SM with a 22:0 acyl chain

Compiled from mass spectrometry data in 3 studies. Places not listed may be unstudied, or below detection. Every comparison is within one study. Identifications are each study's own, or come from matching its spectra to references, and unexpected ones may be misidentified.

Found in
  blood plasma (Homo sapiens)	1 study
  umbilical cord blood plasma (Homo sapiens)	1 study
  entorhinal cortex (Mus musculus)	1 study
  primary visual cortex (Mus musculus)	1 study